**Vitis vinifera VIT_14s0006g01410 fructokinase**

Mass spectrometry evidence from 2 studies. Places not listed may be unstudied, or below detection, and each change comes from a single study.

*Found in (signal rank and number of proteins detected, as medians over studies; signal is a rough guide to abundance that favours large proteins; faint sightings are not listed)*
* leaf: no. 440 of 2900 (1 study)
* leaf (Vitis vinifera with Grapevine red blotch virus): no. 460 of 3000 (1 study)
* berry mesocarp: no. 670 of 1400 (1 study)
* leaf petiole (Vitis vinifera with Grapevine red blotch virus): no. 1400 of 4000 (1 study)
* leaf petiole: no. 1500 of 3900 (1 study)
* young leaf: no. 1100 of 2400 (1 study)
* young leaf (Vitis vinifera with Grapevine red blotch virus): no. 1200 of 2400 (1 study)

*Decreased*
* berry mesocarp of Niagara Rosada grapevine | veraison vs pre-veraison | 3.1-fold (n=3)
* berry mesocarp of Niagara Rosada grapevine | post-veraison vs pre-veraison | 2.9-fold (n=3)